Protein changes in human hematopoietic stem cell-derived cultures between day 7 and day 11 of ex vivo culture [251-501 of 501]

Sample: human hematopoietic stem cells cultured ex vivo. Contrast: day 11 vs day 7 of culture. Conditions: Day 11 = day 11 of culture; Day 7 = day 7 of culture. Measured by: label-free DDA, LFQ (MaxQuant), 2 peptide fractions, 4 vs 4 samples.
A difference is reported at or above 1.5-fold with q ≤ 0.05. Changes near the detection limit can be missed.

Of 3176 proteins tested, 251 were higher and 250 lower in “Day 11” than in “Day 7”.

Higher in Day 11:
ABHD10 (Palmitoyl-protein thioesterase ABHD10, mitochondrial): 2.9-fold, 4/4 agree, q=0.008
TRIM33 (E3 ubiquitin-protein ligase TRIM33): 2.9-fold, 4/4 agree, q=0.01
SLC29A1 (Equilibrative nucleoside transporter 1): 2.9-fold, 4/4 agree, q=0.04
STRN3 (Striatin-3): 2.8-fold, 4/4 agree, q=0.03
CMAS (N-acylneuraminate cytidylyltransferase): 2.8-fold, 4/4 agree, q=0.03
MRPL55 (Large ribosomal subunit protein mL55): 2.7-fold, 4/4 agree, q=0.05
CASP6 (Caspase-6): 2.7-fold, 4/4 agree, q=0.03
PDHX (Pyruvate dehydrogenase protein X component, mitochondrial): 2.7-fold, 4/4 agree, q=0.03
ITGB1 (Integrin beta-1): 2.7-fold, 4/4 agree, q=0.01
CRLF3 (Cytokine receptor-like factor 3): 2.7-fold, 4/4 agree, q=0.01
UROD (Uroporphyrinogen decarboxylase): 2.7-fold, 4/4 agree, q=0.002
TMT1A (Thiol S-methyltransferase TMT1A): 2.6-fold, 4/4 agree, q=0.03
WDR26 (WD repeat-containing protein 26): 2.6-fold, 4/4 agree, q=0.006
PICALM (Phosphatidylinositol-binding clathrin assembly protein): 2.6-fold, 4/4 agree, q=0.003
H1-5 (Histone H1.5): 2.6-fold, 4/4 agree, q=0.01
CAT (Catalase): 2.6-fold, 4/4 agree, q=0.003
ACAT1 (Acetyl-CoA acetyltransferase, mitochondrial): 2.6-fold, 4/4 agree, q=0.002
PPME1 (Protein phosphatase methylesterase 1): 2.5-fold, 4/4 agree, q=0.005
SPTB (Spectrin beta chain, erythrocytic): 2.5-fold, 4/4 agree, q=0.002
NFIA (Nuclear factor 1 A-type): 2.5-fold, 4/4 agree, q=0.02
MGME1 (Mitochondrial genome maintenance exonuclease 1): 2.5-fold, 4/4 agree, q=0.02
ASNS (Asparagine synthetase [glutamine-hydrolyzing]): 2.5-fold, 4/4 agree, q=0.02
LRRC40 (Leucine-rich repeat-containing protein 40): 2.4-fold, 4/4 agree, q=0.03
MAP2K3 (Dual specificity mitogen-activated protein kinase kinase 3): 2.4-fold, 4/4 agree, q=0.02
CA1 (Carbonic anhydrase 1): 2.4-fold, 4/4 agree, q=0.02
MINPP1 (Multiple inositol polyphosphate phosphatase 1): 2.4-fold, 4/4 agree, q=0.01
NDUFV1 (NADH dehydrogenase [ubiquinone] flavoprotein 1, mitochondrial): 2.4-fold, 4/4 agree, q=0.007
H1-3 (Histone H1.3): 2.4-fold, 4/4 agree, q=0.004
PBK (Lymphokine-activated killer T-cell-originated protein kinase): 2.4-fold, 4/4 agree, q=0.02
USP48 (Ubiquitin carboxyl-terminal hydrolase 48): 2.4-fold, 4/4 agree, q=0.02
TMPO (Lamina-associated polypeptide 2, isoform alpha): 2.4-fold, 4/4 agree, q=0.001
OAT (Ornithine aminotransferase, mitochondrial): 2.3-fold, 4/4 agree, q=0.002
UBA3 (NEDD8-activating enzyme E1 catalytic subunit): 2.3-fold, 4/4 agree, q=0.04
DCK (Deoxycytidine kinase): 2.3-fold, 4/4 agree, q=0.008
KIF11 (Kinesin-like protein KIF11): 2.3-fold, 4/4 agree, q=0.01
SH3GLB2 (Endophilin-B2): 2.3-fold, 4/4 agree, q=0.01
CBX5 (Chromobox protein homolog 5): 2.3-fold, 4/4 agree, q=0.02
DNAJA4 (DnaJ homolog subfamily A member 4): 2.3-fold, 4/4 agree, q=0.005
THYN1 (Thymocyte nuclear protein 1): 2.3-fold, 4/4 agree, q=0.02
ADD2 (Beta-adducin): 2.3-fold, 4/4 agree, q=0.01
SLC7A1 (High affinity cationic amino acid transporter 1): 2.2-fold, 4/4 agree, q=0.03
CD2AP (CD2-associated protein): 2.2-fold, 4/4 agree, q=0.006
BRD4 (Bromodomain-containing protein 4): 2.2-fold, 4/4 agree, q=0.01
GCLM (Glutamate--cysteine ligase regulatory subunit): 2.2-fold, 4/4 agree, q=0.008
SPTA1 (Spectrin alpha chain, erythrocytic 1): 2.2-fold, 4/4 agree, q=0.003
LAMP2 (Lysosome-associated membrane glycoprotein 2): 2.2-fold, 4/4 agree, q=0.03
HMGCL (Hydroxymethylglutaryl-CoA lyase, mitochondrial): 2.2-fold, 4/4 agree, q=0.04
DECR1 (2,4-dienoyl-CoA reductase [(3E)-enoyl-CoA-producing], mitochondrial): 2.2-fold, 4/4 agree, q=0.006
CD36 (Platelet glycoprotein 4): 2.2-fold, 4/4 agree, q=0.01
RB1 (Retinoblastoma-associated protein): 2.2-fold, 4/4 agree, q=0.04
MTHFR (Methylenetetrahydrofolate reductase (NADPH)): 2.1-fold, 4/4 agree, q=0.04
GFUS (GDP-L-fucose synthase): 2.1-fold, 4/4 agree, q=0.02
H1-4 (Histone H1.4): 2.1-fold, 4/4 agree, q=0.04
AKAP8L (A-kinase anchor protein 8-like): 2.1-fold, 4/4 agree, q=0.02
SSBP3 (Single-stranded DNA-binding protein 3): 2.1-fold, 4/4 agree, q=0.01
RAD21 (Double-strand-break repair protein rad21 homolog): 2.1-fold, 4/4 agree, q=0.03
ATP5IF1 (ATPase inhibitor, mitochondrial): 2.1-fold, 4/4 agree, q=0.01
ADD1 (Alpha-adducin): 2.1-fold, 4/4 agree, q=0.006
RPIA (Ribose-5-phosphate isomerase): 2.1-fold, 4/4 agree, q=0.04
RMDN3 (Regulator of microtubule dynamics protein 3): 2.1-fold, 4/4 agree, q=0.05
LIG1 (DNA ligase 1): 2.1-fold, 4/4 agree, q=0.04
UGGT1 (UDP-glucose:glycoprotein glucosyltransferase 1): 2-fold, 4/4 agree, q=0.007
SUB1 (Activated RNA polymerase II transcriptional coactivator p15): 2-fold, 4/4 agree, q=0.008
HP1BP3 (Heterochromatin protein 1-binding protein 3): 2-fold, 4/4 agree, q=0.03
DMTN (Dematin): 2-fold, 4/4 agree, q=0.03
H1-2 (Histone H1.2): 2-fold, 4/4 agree, q=0.04
STOM (Stomatin): 2-fold, 4/4 agree, q=0.04
RILP (Rab-interacting lysosomal protein): 2-fold, 4/4 agree, q=0.04
PPP2R1B (Serine/threonine-protein phosphatase 2A 65 kDa regulatory subunit A beta isoform): 2-fold, 4/4 agree, q=0.01
RRM2 (Ribonucleoside-diphosphate reductase subunit M2): 2-fold, 4/4 agree, q=0.01
HSDL2 (Hydroxysteroid dehydrogenase-like protein 2): 2-fold, 4/4 agree, q=0.05
AARS1 (Alanine--tRNA ligase, cytoplasmic): 2-fold, 4/4 agree, q=0.005
CGGBP1 (CGG triplet repeat-binding protein 1): 2-fold, 4/4 agree, q=0.03
CARS1 (Cysteine--tRNA ligase, cytoplasmic): 1.9-fold, 4/4 agree, q=0.01
ASH2L (Set1/Ash2 histone methyltransferase complex subunit ASH2): 1.9-fold, 4/4 agree, q=0.03
NDUFS1 (NADH-ubiquinone oxidoreductase 75 kDa subunit, mitochondrial): 1.9-fold, 4/4 agree, q=0.006
GARS1 (Glycine--tRNA ligase): 1.9-fold, 4/4 agree, q=0.01
BSG (Basigin): 1.9-fold, 4/4 agree, q=0.005
SLC1A5 (Neutral amino acid transporter B(0)): 1.9-fold, 4/4 agree, q=0.03
NUDT4B (Diphosphoinositol polyphosphate phosphohydrolase NUDT4B): 1.9-fold, 4/4 agree, q=0.03
PRDX2 (Peroxiredoxin-2): 1.9-fold, 4/4 agree, q=0.005
PITPNA (Phosphatidylinositol transfer protein alpha isoform): 1.9-fold, 4/4 agree, q=0.04
WARS1 (Tryptophan--tRNA ligase, cytoplasmic): 1.9-fold, 4/4 agree, q=0.007
RAP2B (Ras-related protein Rap-2b): 1.9-fold, 4/4 agree, q=0.05
DLD (Dihydrolipoyl dehydrogenase, mitochondrial): 1.8-fold, 4/4 agree, q=0.007
SCFD1 (Sec1 family domain-containing protein 1): 1.8-fold, 4/4 agree, q=0.01
ETFA (Electron transfer flavoprotein subunit alpha, mitochondrial): 1.8-fold, 4/4 agree, q=0.005
NUMA1 (Nuclear mitotic apparatus protein 1): 1.8-fold, 4/4 agree, q=0.02
BLVRA (Biliverdin reductase A): 1.8-fold, 4/4 agree, q=0.006
LONP1 (Lon protease homolog, mitochondrial): 1.8-fold, 4/4 agree, q=0.03
ACADM (Medium-chain specific acyl-CoA dehydrogenase, mitochondrial): 1.8-fold, 4/4 agree, q=0.03
KDM1A (Lysine-specific histone demethylase 1A): 1.8-fold, 4/4 agree, q=0.03
BLVRB (Flavin reductase (NADPH)): 1.8-fold, 4/4 agree, q=0.006
SPC25 (Kinetochore protein Spc25): 1.8-fold, 4/4 agree, q=0.02
IVD (Isovaleryl-CoA dehydrogenase, mitochondrial): 1.8-fold, 4/4 agree, q=0.02
PDCD4 (Programmed cell death protein 4): 1.8-fold, 4/4 agree, q=0.01
ITGA4 (Integrin alpha-4): 1.8-fold, 4/4 agree, q=0.03
YARS1 (Tyrosine--tRNA ligase, cytoplasmic): 1.8-fold, 4/4 agree, q=0.008
NAE1 (NEDD8-activating enzyme E1 regulatory subunit): 1.7-fold, 4/4 agree, q=0.05
DNAJB1 (DnaJ homolog subfamily B member 1): 1.7-fold, 4/4 agree, q=0.03
YWHAH (14-3-3 protein eta): 1.7-fold, 4/4 agree, q=0.008
NPLOC4 (Nuclear protein localization protein 4 homolog): 1.7-fold, 4/4 agree, q=0.03
DCXR (L-xylulose reductase): 1.7-fold, 4/4 agree, q=0.02
FAM98B (Protein FAM98B): 1.7-fold, 4/4 agree, q=0.04
ECI1 (Enoyl-CoA delta isomerase 1, mitochondrial): 1.7-fold, 4/4 agree, q=0.02
SNRPD3 (Small nuclear ribonucleoprotein Sm D3): 1.7-fold, 4/4 agree, q=0.02
METAP2 (Methionine aminopeptidase 2): 1.7-fold, 4/4 agree, q=0.04
LANCL1 (Glutathione S-transferase LANCL1): 1.7-fold, 4/4 agree, q=0.03
H4C1 (Histone H4): 1.7-fold, 4/4 agree, q=0.04
PCYT2 (Ethanolamine-phosphate cytidylyltransferase): 1.7-fold, 4/4 agree, q=0.02
NAPRT (Nicotinate phosphoribosyltransferase): 1.7-fold, 4/4 agree, q=0.04
GOT1 (Aspartate aminotransferase, cytoplasmic): 1.7-fold, 4/4 agree, q=0.03
DHFR (Dihydrofolate reductase): 1.6-fold, 4/4 agree, q=0.03
NAPA (Alpha-soluble NSF attachment protein): 1.6-fold, 4/4 agree, q=0.03
PTPA (Serine/threonine-protein phosphatase 2A activator): 1.6-fold, 4/4 agree, q=0.04
SDCBP (Syntenin-1): 1.6-fold, 4/4 agree, q=0.03
VPS26A (Vacuolar protein sorting-associated protein 26A): 1.6-fold, 4/4 agree, q=0.04
SARS1 (Serine--tRNA ligase, cytoplasmic): 1.6-fold, 4/4 agree, q=0.03
ANP32B (Acidic leucine-rich nuclear phosphoprotein 32 family member B): 1.5-fold, 4/4 agree, q=0.01
TCEA1 (Transcription elongation factor A protein 1): 1.5-fold, 4/4 agree, q=0.03
DNM2 (Dynamin-2): 1.5-fold, 4/4 agree, q=0.04
RALY (RNA-binding protein Raly): 1.5-fold, 4/4 agree, q=0.03
GNB2 (Guanine nucleotide-binding protein G(I)/G(S)/G(T) subunit beta-2): 1.5-fold, 4/4 agree, q=0.03
SUCLG1 (Succinate--CoA ligase [ADP/GDP-forming] subunit alpha, mitochondrial): 1.5-fold, 4/4 agree, q=0.03
LAMP1 (Lysosome-associated membrane glycoprotein 1): 1.5-fold, 4/4 agree, q=0.03
CA2 (Carbonic anhydrase 2): 1.5-fold, 4/4 agree, q=0.02

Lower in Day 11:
DDX54 (ATP-dependent RNA helicase DDX54): 2.6-fold, 4/4 agree, q=0.02
MPHOSPH10 (U3 small nucleolar ribonucleoprotein protein MPP10): 2.6-fold, 4/4 agree, q=0.02
FLNA (Filamin-A): 2.5-fold, 4/4 agree, q=0.005
EIF3I (Eukaryotic translation initiation factor 3 subunit I): 2.5-fold, 4/4 agree, q=0.01
STAT5A (Signal transducer and activator of transcription 5A): 2.5-fold, 4/4 agree, q=0.005
GLS (Glutaminase kidney isoform, mitochondrial): 2.5-fold, 4/4 agree, q=0.03
TNPO3 (Transportin-3): 2.5-fold, 4/4 agree, q=0.008
PNO1 (RNA-binding protein PNO1): 2.5-fold, 3/3 agree, q=0.02
NHERF1 (Na(+)/H(+) exchange regulatory cofactor NHE-RF1): 2.5-fold, 4/4 agree, q=0.01
UBE2D3/UBE2D2 (Ubiquitin-conjugating enzyme E2 D3): 2.5-fold, 4/4 agree, q=0.05
POLE3 (DNA polymerase epsilon subunit 3): 2.4-fold, 4/4 agree, q=0.02
PSMB6 (Proteasome subunit beta type-6): 2.4-fold, 4/4 agree, q=0.005
EPS15L1 (Epidermal growth factor receptor substrate 15-like 1): 2.4-fold, 4/4 agree, q=0.03
KPNA2 (Importin subunit alpha-1): 2.4-fold, 4/4 agree, q=0.004
ELP2 (Elongator complex protein 2): 2.4-fold, 3/3 agree, q=0.04
TXNDC9 (Thioredoxin domain-containing protein 9): 2.4-fold, 4/4 agree, q=0.02
UTP14A (U3 small nucleolar RNA-associated protein 14 homolog A): 2.4-fold, 4/4 agree, q=0.03
PDXP (Chronophin): 2.4-fold, 4/4 agree, q=0.04
PSPH (Phosphoserine phosphatase): 2.4-fold, 4/4 agree, q=0.02
RTRAF (RNA transcription, translation and transport factor protein): 2.3-fold, 4/4 agree, q=0.02
RPP30 (Ribonuclease P protein subunit p30): 2.3-fold, 4/4 agree, q=0.05
CIAPIN1 (Anamorsin): 2.3-fold, 4/4 agree, q=0.003
HCLS1 (Hematopoietic lineage cell-specific protein): 2.3-fold, 4/4 agree, q=0.03
MTHFD1L (Monofunctional C1-tetrahydrofolate synthase, mitochondrial): 2.3-fold, 4/4 agree, q=0.03
SPG7 (Mitochondrial inner membrane m-AAA protease component paraplegin): 2.3-fold, 4/4 agree, q=0.005
VIM (Vimentin): 2.3-fold, 4/4 agree, q=0.05
DNAJA1 (DnaJ homolog subfamily A member 1): 2.3-fold, 4/4 agree, q=0.03
TBL1XR1 (F-box-like/WD repeat-containing protein TBL1XR1): 2.2-fold, 4/4 agree, q=0.03
JPT1 (Jupiter microtubule associated homolog 1): 2.2-fold, 4/4 agree, q=0.04
GLRX3 (Glutaredoxin-3): 2.2-fold, 4/4 agree, q=0.005
POLR2H (DNA-directed RNA polymerases I, II, and III subunit RPABC3): 2.2-fold, 4/4 agree, q=0.03
PPM1G (Protein phosphatase 1G): 2.2-fold, 4/4 agree, q=0.01
PPIB (Peptidyl-prolyl cis-trans isomerase B): 2.2-fold, 4/4 agree, q=0.002
EIF2A (Eukaryotic translation initiation factor 2A): 2.2-fold, 4/4 agree, q=0.009
UBAP2 (Ubiquitin-associated protein 2): 2.2-fold, 4/4 agree, q=0.02
WDR76 (WD repeat-containing protein 76): 2.1-fold, 4/4 agree, q=0.04
POLR1C (DNA-directed RNA polymerases I and III subunit RPAC1): 2.1-fold, 4/4 agree, q=0.01
GSTP1 (Glutathione S-transferase P): 2.1-fold, 4/4 agree, q=0.01
PES1 (Pescadillo homolog): 2.1-fold, 4/4 agree, q=0.006
ANXA2/ANXA2P2 (Annexin A2): 2.1-fold, 4/4 agree, q=0.007
HDLBP (Vigilin): 2.1-fold, 4/4 agree, q=0.04
UBAP2L (Ubiquitin-associated protein 2-like): 2.1-fold, 4/4 agree, q=0.005
LXN (Latexin): 2.1-fold, 4/4 agree, q=0.02
PPA1 (Inorganic pyrophosphatase): 2.1-fold, 4/4 agree, q=0.006
ACTN1 (Alpha-actinin-1): 2.1-fold, 4/4 agree, q=0.03
XRN2 (5'-3' exoribonuclease 2): 2.1-fold, 4/4 agree, q=0.03
POLA1 (DNA polymerase alpha catalytic subunit): 2.1-fold, 4/4 agree, q=0.02
PPT1 (Palmitoyl-protein thioesterase 1): 2.1-fold, 4/4 agree, q=0.03
NIFK (MKI67 FHA domain-interacting nucleolar phosphoprotein): 2.1-fold, 4/4 agree, q=0.02
DNAJC7 (DnaJ homolog subfamily C member 7): 2.1-fold, 4/4 agree, q=0.02
CZIB (CXXC motif containing zinc binding protein): 2.1-fold, 4/4 agree, q=0.04
MCMBP (Mini-chromosome maintenance complex-binding protein): 2.1-fold, 4/4 agree, q=0.02
NOL7 (U3 small nucleolar RNA-associated protein NOL7): 2.1-fold, 4/4 agree, q=0.006
POLR2B (DNA-directed RNA polymerase II subunit RPB2): 2-fold, 4/4 agree, q=0.03
SNRPA (U1 small nuclear ribonucleoprotein A): 2-fold, 4/4 agree, q=0.006
AP1G1 (AP-1 complex subunit gamma-1): 2-fold, 4/4 agree, q=0.05
CLIC1 (Chloride intracellular channel protein 1): 2-fold, 4/4 agree, q=0.005
HSPE1 (10 kDa heat shock protein, mitochondrial): 2-fold, 4/4 agree, q=0.01
EIF4B (Eukaryotic translation initiation factor 4B): 2-fold, 4/4 agree, q=0.02
LDHA (L-lactate dehydrogenase A chain): 2-fold, 4/4 agree, q=0.02
ATXN10 (Ataxin-10): 2-fold, 4/4 agree, q=0.05
SORD (Sorbitol dehydrogenase): 1.9-fold, 4/4 agree, q=0.02
BTF3 (Transcription factor BTF3): 1.9-fold, 4/4 agree, q=0.01
CBR1 (Carbonyl reductase [NADPH] 1): 1.9-fold, 4/4 agree, q=0.04
DDX5 (Probable ATP-dependent RNA helicase DDX5): 1.9-fold, 4/4 agree, q=0.002
FKBP5 (Peptidyl-prolyl cis-trans isomerase FKBP5): 1.9-fold, 4/4 agree, q=0.005
CAPRIN1 (Caprin-1): 1.9-fold, 4/4 agree, q=0.008
RPL12 (Large ribosomal subunit protein uL11): 1.9-fold, 4/4 agree, q=0.004
MYDGF (Myeloid-derived growth factor): 1.9-fold, 4/4 agree, q=0.03
ARHGDIA (Rho GDP-dissociation inhibitor 1): 1.9-fold, 4/4 agree, q=0.03
EMG1 (Ribosomal RNA small subunit methyltransferase NEP1): 1.9-fold, 4/4 agree, q=0.05
DUT (Deoxyuridine 5'-triphosphate nucleotidohydrolase, mitochondrial): 1.9-fold, 4/4 agree, q=0.01
CSDE1 (Cold shock domain-containing protein E1): 1.9-fold, 4/4 agree, q=0.005
RPS21 (Small ribosomal subunit protein eS21): 1.9-fold, 4/4 agree, q=0.02
CLC (Galectin-10): 1.9-fold, 4/4 agree, q=0.02
CYRIB (CYFIP-related Rac1 interactor B): 1.9-fold, 4/4 agree, q=0.03
SRSF9 (Serine/arginine-rich splicing factor 9): 1.8-fold, 4/4 agree, q=0.01
RPS25 (Small ribosomal subunit protein eS25): 1.8-fold, 4/4 agree, q=0.005
NOLC1 (Nucleolar and coiled-body phosphoprotein 1): 1.8-fold, 4/4 agree, q=0.02
MSN (Moesin): 1.8-fold, 4/4 agree, q=0.009
EEF1G (Elongation factor 1-gamma): 1.8-fold, 4/4 agree, q=0.005
PFDN2 (Prefoldin subunit 2): 1.8-fold, 4/4 agree, q=0.02
C11orf98 (Uncharacterized protein C11orf98): 1.8-fold, 4/4 agree, q=0.05
PRDX1 (Peroxiredoxin-1): 1.8-fold, 4/4 agree, q=0.01
TAGLN2 (Transgelin-2): 1.8-fold, 4/4 agree, q=0.003
NOP2 (28S rRNA (cytosine(4447)-C(5))-methyltransferase): 1.8-fold, 4/4 agree, q=0.03
PARK7 (Parkinson disease protein 7): 1.8-fold, 4/4 agree, q=0.01
PSME3 (Proteasome activator complex subunit 3): 1.8-fold, 4/4 agree, q=0.04
YBX3 (Y-box-binding protein 3): 1.7-fold, 4/4 agree, q=0.03
CDK6 (Cyclin-dependent kinase 6): 1.7-fold, 4/4 agree, q=0.006
GNL3 (Guanine nucleotide-binding protein-like 3): 1.7-fold, 4/4 agree, q=0.04
PFN1 (Profilin-1): 1.7-fold, 4/4 agree, q=0.005
DDX6 (Probable ATP-dependent RNA helicase DDX6): 1.7-fold, 4/4 agree, q=0.01
RPL9 (Large ribosomal subunit protein uL6): 1.7-fold, 4/4 agree, q=0.03
SF3A3 (Splicing factor 3A subunit 3): 1.7-fold, 4/4 agree, q=0.03
GYG1 (Glycogenin-1): 1.7-fold, 4/4 agree, q=0.03
RPS20 (Small ribosomal subunit protein uS10): 1.7-fold, 4/4 agree, q=0.01
VARS1 (Valine--tRNA ligase): 1.7-fold, 4/4 agree, q=0.03
HNRNPDL (Heterogeneous nuclear ribonucleoprotein D-like): 1.7-fold, 4/4 agree, q=0.04
DIABLO (Diablo IAP-binding mitochondrial protein): 1.7-fold, 4/4 agree, q=0.03
RPL11 (Large ribosomal subunit protein uL5): 1.7-fold, 4/4 agree, q=0.05
CFL1 (Cofilin-1): 1.7-fold, 4/4 agree, q=0.03
RPS28 (Small ribosomal subunit protein eS28): 1.7-fold, 4/4 agree, q=0.02
CDC42BPA (Serine/threonine-protein kinase MRCK alpha): 1.6-fold, 4/4 agree, q=0.04
RSL1D1 (Ribosomal L1 domain-containing protein 1): 1.6-fold, 4/4 agree, q=0.006
YTHDF2 (YTH domain-containing family protein 2): 1.6-fold, 4/4 agree, q=0.03
EIF5B (Eukaryotic translation initiation factor 5B): 1.6-fold, 4/4 agree, q=0.02
FKBP1A (Peptidyl-prolyl cis-trans isomerase FKBP1A): 1.6-fold, 4/4 agree, q=0.04
DHX9 (ATP-dependent RNA helicase A): 1.6-fold, 4/4 agree, q=0.01
RPSA/RPSA2 (Small ribosomal subunit protein uS2): 1.6-fold, 4/4 agree, q=0.02
TPD52L2 (Tumor protein D54): 1.6-fold, 4/4 agree, q=0.04
RPL22 (Large ribosomal subunit protein eL22): 1.6-fold, 4/4 agree, q=0.02
HSPH1 (Heat shock protein 105 kDa): 1.6-fold, 4/4 agree, q=0.04
NAA15 (N-alpha-acetyltransferase 15, NatA auxiliary subunit): 1.6-fold, 4/4 agree, q=0.03
RPL23A (Large ribosomal subunit protein uL23): 1.6-fold, 4/4 agree, q=0.02
CAP1 (Adenylyl cyclase-associated protein 1): 1.6-fold, 4/4 agree, q=0.02
SUGT1 (Protein SGT1 homolog): 1.6-fold, 4/4 agree, q=0.04
EEF2 (Elongation factor 2): 1.6-fold, 4/4 agree, q=0.01
PTBP1 (Polypyrimidine tract-binding protein 1): 1.6-fold, 4/4 agree, q=0.05
CAD (Multifunctional protein CAD): 1.5-fold, 4/4 agree, q=0.04
DNTTIP2 (Deoxynucleotidyltransferase terminal-interacting protein 2): 1.5-fold, 4/4 agree, q=0.03
RPS27 (Small ribosomal subunit protein eS27): 1.5-fold, 4/4 agree, q=0.006
RPS9 (Small ribosomal subunit protein uS4): 1.5-fold, 4/4 agree, q=0.02
PRMT1 (Protein arginine N-methyltransferase 1): 1.5-fold, 4/4 agree, q=0.04
HSP90AB1 (Heat shock protein HSP 90-beta): 1.5-fold, 4/4 agree, q=0.03